**Semi-polar metabolites in mouse kidney after sham surgery (positive-ion LC-MS)**

These kidneys come from mice that had sham abdominal surgery with handling of the cecum but no ligation or puncture. The mice were gavaged with drinking water as a vehicle at 6 and 18 hours and killed 24 hours after surgery, with PBS perfusion to clear blood before harvest. Extracts were profiled by reversed-phase LC-MS in positive ion mode.

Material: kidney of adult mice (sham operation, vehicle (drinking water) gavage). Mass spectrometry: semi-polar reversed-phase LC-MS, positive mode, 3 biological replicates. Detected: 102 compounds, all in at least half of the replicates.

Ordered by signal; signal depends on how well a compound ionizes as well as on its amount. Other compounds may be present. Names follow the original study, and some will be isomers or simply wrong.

- Choline
- Carnitine
- Nicotinamide
- Hypoxanthine
- Proline
- Betaine
- CAR 2:0
- Creatine
- Phenylalanine
- Histidine
- Leucine
- Spermine
- Valine
- Glutamic acid or N-Methylaspartic acid
- Adenosine
- 3-Methylhistidine
- N3,N4-Dimethylarginine
- Methionine
- Thiamine
- GABA
- Isoleucine
- Leucylproline
- Tryptophan
- Alanine
- 2-Amino-4-methylpyrimidine
- Inosine
- Ergothioneine
- Phosphocholine
- Trigonelline
- Leucylalanine
- N6,N6,N6-Trimethyllysine
- Lysine
- Adenine
- Glutamine
- 2-Amino-3-methoxybenzoic acid
- Riboflavin
- Threonine or Homoserine
- 1-Methyladenosine
- 3-(3-Pyridinyl)propanoic acid
- Guanidoacetic acid
- Tyrosylalanine
- Isovalerylcarnitine or 2-Methylbutyroylcarnitine
- Trimethylamine N-oxide
- Cystine
- N-Acetylmannosamine
- CAR 4:0
- Glycerol 3-phosphate
- Pyridoxamine
- Aspartic acid
- Glycine
- CAR 3:0
- Asparagine
- Glucosamine or Galactosamine
- Homoarginine
- 6-Methylnicotinamide
- Alanyltyrosine
- Guanosine
- Argininosuccinic acid
- N-Acetylornithine
- Carnosine
- Val-Leu-Lys
- 7-Methylguanosine
- 2,6-Dimethylpyrazine
- N1-Methyl-2-pyridone-5-carboxamide
- CAR 5:1
- CMP
- S-Adenosylmethionine
- 7-Methylguanine
- N2-Acetyllysine
- Glycylproline
- Prolylleucine
- Indole-3-carboxaldehyde
- 4-Guanidinobutyric acid
- Pipecolic acid
- 4-Hydroxyproline
- Acadesine
- 6-Aminocaproic acid
- Nicotinamide N-oxide
- AMP
- Cytidine
- Methylimidazoleacetic acid
- 3-Aminoisobutanoic acid
- Nicotinamide riboside
- 3-Ureidopropionic acid
- Anserine or Homocarnosine
- N-Acetylalanine
- N8-Acetylspermidine
- 3-Hydroxyhippuric acid
- 4-Amino-3-hydroxybenzoic acid
- Prolylglycine
- 5-Hydroxylysine
- N-Acetylhistidine
- N-Acetylglutamine
- Purine
- O-Acetylserine
- Deoxycytidine
- 5-Methoxytryptamine
- GMP
- Indole-3-lactic acid
- Nicotinic acid
- Acetylcarnosine
- N-Acetylhistamine

Choline, carnitine, betaine and creatine rank near the top, which fits a kidney, where organic osmolytes and carnitine are plentiful. Nicotinamide and the purine base hypoxanthine are also prominent.